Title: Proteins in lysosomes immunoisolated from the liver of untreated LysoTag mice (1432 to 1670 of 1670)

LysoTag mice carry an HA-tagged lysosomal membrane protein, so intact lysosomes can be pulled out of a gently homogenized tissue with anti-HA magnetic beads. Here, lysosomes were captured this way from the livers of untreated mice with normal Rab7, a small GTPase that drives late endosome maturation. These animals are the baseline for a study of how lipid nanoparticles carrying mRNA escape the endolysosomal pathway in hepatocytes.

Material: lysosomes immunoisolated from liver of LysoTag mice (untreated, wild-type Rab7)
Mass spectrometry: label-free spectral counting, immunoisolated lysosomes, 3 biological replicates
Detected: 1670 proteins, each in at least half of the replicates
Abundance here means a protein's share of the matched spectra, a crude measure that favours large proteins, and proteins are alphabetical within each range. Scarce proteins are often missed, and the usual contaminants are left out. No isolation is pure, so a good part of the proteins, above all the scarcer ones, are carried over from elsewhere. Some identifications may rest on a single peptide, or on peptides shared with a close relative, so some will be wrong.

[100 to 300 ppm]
Aars1 Alanine--tRNA ligase, cytoplasmic
Abhd17c Alpha/beta hydrolase domain-containing protein 17C
Agpat2 1-acyl-sn-glycerol-3-phosphate acyltransferase beta
Agpat3 1-acyl-sn-glycerol-3-phosphate acyltransferase gamma
Ankh Mineralization regulator ANKH
Asph Aspartyl/asparaginyl beta-hydroxylase
Bet1 BET1 homolog
Cd44 CD44 antigen
Cdhr5 Cadherin-related family member 5
Cds2 Phosphatidate cytidylyltransferase 2
Clic1 Chloride intracellular channel protein 1
Clta Clathrin light chain A
Col4a2 Collagen alpha-2(IV) chain
Cotl1 Coactosin-like protein
Cox6c Cytochrome c oxidase subunit 6C
Cpox Oxygen-dependent coproporphyrinogen-III oxidase, mitochondrial
Cyp2b19 Cytochrome P450 2B19
Ddah1 N(G),N(G)-dimethylarginine dimethylaminohydrolase 1
Dlat Dihydrolipoyllysine-residue acetyltransferase component of pyruvate dehydrogenase complex, mitochondrial
Efnb1 Ephrin-B1
Esam Endothelial cell-selective adhesion molecule
Ethe1 Persulfide dioxygenase ETHE1, mitochondrial
Fam219b Protein FAM219B
Fbln1 Fibulin-1
Fcgbp Fc fragment of IgG binding protein
Fggy FGGY carbohydrate kinase domain-containing protein
Fis1 Mitochondrial fission 1 protein
Flot1 Flotillin-1
Gcat 2-amino-3-ketobutyrate coenzyme A ligase, mitochondrial
Gjb1 Gap junction beta-1 protein
Gpr182 G-protein coupled receptor 182
H4c1 Histone H4
Hacd3 Very-long-chain (3R)-3-hydroxyacyl-CoA dehydratase 3
Hao2 2-Hydroxyacid oxidase 2
Hebp1 Heme-binding protein 1
Hint2 Adenosine 5'-monophosphoramidase HINT2
Hsd17b8 (3R)-3-hydroxyacyl-CoA dehydrogenase
Hsd3b7 3 beta-hydroxysteroid dehydrogenase type 7
Ide Insulin-degrading enzyme
Idua Alpha-L-iduronidase
Ighm Immunoglobulin heavy constant mu
Igkv6-32 Immunoglobulin kappa variable 6-32
Isoc2a Isochorismatase domain-containing protein 2A
Itpr2 Inositol 1,4,5-trisphosphate-gated calcium channel ITPR2
Lifr Leukemia inhibitory factor receptor
Marcksl1 MARCKS-related protein
Mccc1 Methylcrotonoyl-CoA carboxylase subunit alpha, mitochondrial
Mogs Mannosyl-oligosaccharide glucosidase
Mpst 3-mercaptopyruvate sulfurtransferase
Mrps22 Small ribosomal subunit protein mS22
Msr1 Macrophage scavenger receptor types I and II
Myl12b Myosin regulatory light chain 12B
Myl6 Myosin light polypeptide 6
Naxe NAD(P)H-hydrate epimerase
Ndufb10 NADH dehydrogenase [ubiquinone] 1 beta subcomplex subunit 10
Osbpl11 Oxysterol-binding protein-related protein 11
Pex1 Peroxisomal ATPase PEX1
Pgrmc2 Membrane-associated progesterone receptor component 2
Postn Periostin
Pparg Peroxisome proliferator-activated receptor gamma
Psmc4 26S proteasome regulatory subunit 6B
Rabac1 Prenylated Rab acceptor protein 1
Rpl27a Large ribosomal subunit protein uL15
Rpl9 Large ribosomal subunit protein uL6
Rraga Ras-related GTP-binding protein A
Rtn3 Reticulon-3
Rtp3 Receptor-transporting protein 3
Sds L-serine dehydratase/L-threonine deaminase
Sephs2 Selenide, water dikinase 2
Serinc1 Serine incorporator 1
Slc30a7 Zinc transporter 7
Slc35a1 CMP-sialic acid transporter
Slc46a3 Lysosomal proton-coupled steroid conjugate and bile acid symporter SLC46A3
Stoml2 Stomatin-like protein 2, mitochondrial
Sult2a8 Sulfotransferase 2A8
Tapbp Tapasin
Tgfbi Transforming growth factor-beta-induced protein ig-h3
Tmem87b Transmembrane protein 87B
Tpt1 Translationally-controlled tumor protein
Txn Thioredoxin
Ube2l3 Ubiquitin-conjugating enzyme E2 L3
Ubtf Nucleolar transcription factor 1
Vps13c Intermembrane lipid transfer protein VPS13C
Zmpste24 CAAX prenyl protease 1 homolog

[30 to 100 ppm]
Abcb1a ATP-dependent translocase ABCB1
Abcg8 ATP-binding cassette sub-family G member 8
Abhd17a Alpha/beta hydrolase domain-containing protein 17A
Acsm3 Acyl-coenzyme A synthetase ACSM3, mitochondrial
Adhfe1 Hydroxyacid-oxoacid transhydrogenase, mitochondrial
Akr1c12 Aldo-keto reductase a
Apoc4 Apolipoprotein C-IV
Armh3 Armadillo-like helical domain-containing protein 3
Atp6v0c V-type proton ATPase 16 kDa proteolipid subunit c
Bckdha 2-oxoisovalerate dehydrogenase subunit alpha, mitochondrial
Bst2 Bone marrow stromal antigen 2
Ca2 Carbonic anhydrase 2
Casd1 N-acetylneuraminate (7)9-O-acetyltransferase
Cct7 T-complex protein 1 subunit eta
Ces2f Carboxylic ester hydrolase
Cfl2 Cofilin-2
Chchd3 MICOS complex subunit Mic19
Cisd1 CDGSH iron-sulfur domain-containing protein 1
Clec4g C-type lectin domain family 4 member G
Clpp ATP-dependent Clp protease proteolytic subunit, mitochondrial
Clptm1 Putative lipid scramblase CLPTM1
Cog8 Conserved oligomeric Golgi complex subunit 8
Col14a1 Collagen alpha-1(XIV) chain
Coro1b Coronin-1B
Coro7 Coronin-7
Cox5a Cytochrome c oxidase subunit 5A, mitochondrial
Cpne3 Copine-3
Cs Citrate synthase, mitochondrial
Cst3 Cystatin-C
Cstb Cystatin-B
Cyp2c65 Cytochrome P450, family 2, subfamily c, polypeptide 65
Cyp8b1 7-alpha-hydroxycholest-4-en-3-one 12-alpha-hydroxylase
Cyrib CYFIP-related Rac1 interactor B
Dcxr L-xylulose reductase
Dennd11 DENN domain-containing protein 11
Dera Deoxyribose-phosphate aldolase
Dnajb4 DnaJ homolog subfamily B member 4
Dpp3 Dipeptidyl peptidase 3
Echdc1 Ethylmalonyl-CoA decarboxylase
Echdc3 Enoyl-CoA hydratase domain-containing protein 3, mitochondrial
Eif2s3x Eukaryotic translation initiation factor 2 subunit 3, X-linked
Eif3l Eukaryotic translation initiation factor 3 subunit L
Elovl2 Very long chain fatty acid elongase 2
Emc2 ER membrane protein complex subunit 2
Erbin Erbin
Extl2 Exostosin-like 2
Fermt2 Fermitin family homolog 2
Folr2 Folate receptor beta
Gatd3 Glutamine amidotransferase-like class 1 domain-containing protein 3, mitochondrial
Gpr89 Golgi pH regulator
Grpel1 GrpE protein homolog 1, mitochondrial
Gsto1 Glutathione S-transferase omega-1
Gstt3 Glutathione S-transferase theta-3
Hdhd3 Haloacid dehalogenase-like hydrolase domain-containing protein 3
Hmgcs1 Hydroxymethylglutaryl-CoA synthase, cytoplasmic
Hmox2 Heme oxygenase 2
Iah1 Isoamyl acetate-hydrolyzing esterase 1 homolog
Idi1 Isopentenyl-diphosphate Delta-isomerase 1
Ids Iduronate 2-sulfatase
Il4i1 L-amino-acid oxidase
Ilvbl 2-hydroxyacyl-CoA lyase 2
Inpp5a Inositol polyphosphate-5-phosphatase A
Irgm2 Immunity-related GTPase family M protein 2
Itga1 Integrin alpha-1
Itga5 Integrin alpha-5
Kng2 HMW kininogen-II
Lasp1 LIM and SH3 domain protein 1
Lgals1 Galectin-1
Lmbrd1 Lysosomal cobalamin transport escort protein LMBD1
Lmf1 Lipase maturation factor 1
Lyve1 Lymphatic vessel endothelial hyaluronic acid receptor 1
Map7d1 MAP7 domain-containing protein 1
Mblac2 Acyl-coenzyme A thioesterase MBLAC2
Mfsd1 Lysosomal dipeptide transporter MFSD1
Mlec Malectin
Msra Mitochondrial peptide methionine sulfoxide reductase
Mtch2 Mitochondrial carrier homolog 2
Mtco1 Cytochrome c oxidase subunit 1
Mtor Serine/threonine-protein kinase mTOR
Mydgf Myeloid-derived growth factor
Myorg Myogenesis-regulating glycosidase
Ndufb6 NADH dehydrogenase [ubiquinone] 1 beta subcomplex subunit 6
Ndufb7 NADH dehydrogenase [ubiquinone] 1 beta subcomplex subunit 7
Ndufs7 NADH dehydrogenase [ubiquinone] iron-sulfur protein 7, mitochondrial
Ndufs8 NADH dehydrogenase [ubiquinone] iron-sulfur protein 8, mitochondrial
Ninj1 Ninjurin-1
Nptn Neuroplastin
Nucb2 Nucleobindin-2
Pcmt1 Protein-L-isoaspartate(D-aspartate) O-methyltransferase
Pcmtd1 Protein-L-isoaspartate O-methyltransferase domain-containing protein 1
Pdha1 Pyruvate dehydrogenase E1 component subunit alpha, somatic form, mitochondrial
Pdxk Pyridoxal kinase
Pdzk1 Na(+)/H(+) exchange regulatory cofactor NHE-RF3
Pex11b Peroxisomal membrane protein 11B
Phyhd1 Phytanoyl-CoA dioxygenase domain-containing protein 1
Plin3 Perilipin-3
Ppp2cb Serine/threonine-protein phosphatase 2A catalytic subunit beta isoform
Prxl2a Peroxiredoxin-like 2A
Psmb5 Proteasome subunit beta type-5
Psmc1 26S proteasome regulatory subunit 4
Psmd14 26S proteasome non-ATPase regulatory subunit 14
Psmd6 26S proteasome non-ATPase regulatory subunit 6
Psmd7 26S proteasome non-ATPase regulatory subunit 7
Q9CYS6 Uncharacterized protein C2orf72 homolog
Rad23b UV excision repair protein RAD23 homolog B
Ranbp1 Ran-specific GTPase-activating protein
Rhob Rho-related GTP-binding protein RhoB
Rmc1 Regulator of MON1-CCZ1 complex
Rnase4 Ribonuclease 4
Rnf149 E3 ubiquitin-protein ligase RNF149
Rpl10a Large ribosomal subunit protein uL1
Rpl18 Large ribosomal subunit protein eL18
Rpl19 Large ribosomal subunit protein eL19
Rpl22l1 Ribosomal protein eL22-like 1
Rpl28 Large ribosomal subunit protein eL28
Rpl36 Large ribosomal subunit protein eL36
Rps12 Small ribosomal subunit protein eS12
Rtcb RNA-splicing ligase RtcB homolog
Rtn1 Reticulon-1
Sbf1 Myotubularin-related protein 5
Scyl3 Protein-associating with the carboxyl-terminal domain of ezrin
Sdc1 Syndecan-1
Sdhc Succinate dehydrogenase cytochrome b560 subunit, mitochondrial
Selenoh Selenoprotein H
Sirpa Tyrosine-protein phosphatase non-receptor type substrate 1
Skp1 S-phase kinase-associated protein 1
Slc10a5 Sodium/bile acid cotransporter 5
Slc11a2 Natural resistance-associated macrophage protein 2
Slc12a4 Solute carrier family 12 member 4
Slc22a28 Predicted gene, EG434674
Slc25a21 Mitochondrial 2-oxodicarboxylate carrier
Slc67a1 Solute carrier family 22 member 18
Snx17 Sorting nexin-17
Sqor Sulfide:quinone oxidoreductase, mitochondrial
Srp72 Signal recognition particle subunit SRP72
Stam2 Signal transducing adapter molecule 2
Stbd1 Starch-binding domain-containing protein 1
Sult1d1 Sulfotransferase 1 family member D1
Sult2a1 Sulfotransferase 2A1
Tars1 Threonine--tRNA ligase 1, cytoplasmic
Tlcd4 TLC domain-containing protein 4
Tlr13 Toll-like receptor 13
Tm6sf2 Transmembrane 6 superfamily member 2
Tmbim6 Bax inhibitor 1
Tmem14c Transmembrane protein 14C
Tmem33 Transmembrane protein 33
Tpm4 Tropomyosin alpha-4 chain
Tpmt Thiopurine S-methyltransferase
Tprg1l Tumor protein p63-regulated gene 1-like protein
Trappc3 Trafficking protein particle complex subunit 3
Tysnd1 Peroxisomal leader peptide-processing protease
Uxs1 UDP-glucuronic acid decarboxylase 1
Wasf2 Actin-binding protein WASF2
Yes1 Tyrosine-protein kinase Yes
Ykt6 Synaptobrevin homolog YKT6